Title: APPL1 (DCC-interacting protein 13-alpha) in Sus scrofa

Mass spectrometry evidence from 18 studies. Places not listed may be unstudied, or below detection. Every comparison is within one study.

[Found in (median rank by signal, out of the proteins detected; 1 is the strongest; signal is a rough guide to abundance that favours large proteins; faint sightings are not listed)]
* pituitary gland | #390 of 6400 (1 study)
* cerebral cortex | #660 of 4600 (1 study)
* caudate nucleus | #820 of 5100 (1 study)
* kidney | #720 of 3300 (1 study)
* lung | #980 of 4200 (2 studies, 670 to 1300)
* pancreas | #1200 of 6500 (2 studies, 780 to 1700)
* lung lower lobe | #900 of 3200 (1 study)
* airway leukocytes | #880 of 2400 (1 study)
* lung upper lobe | #980 of 2900 (1 study)
* lung | #1300 of 4600 (1 study)
* endometrium | #1500 of 5100 (1 study)
* skeletal muscle | #1200 of 3000 (1 study)
* longissimus dorsi muscle | #1600 of 5100 (1 study)
* heart left ventricle | #1500 of 3500 (1 study)
* breast | #1300 of 2200 (1 study)
* pancreatic ductal organoids | #2700 of 8300 (1 study)
* distal colon | #1700 of 3200 (1 study)
* proximal colon | #1900 of 3500 (1 study)
* cecum | #2000 of 3500 (1 study)
* liver | #2600 of 5600 (1 study)
* anterior pituitary cells | #2800 of 6400 (1 study)
* ileum | #2200 of 3300 (1 study)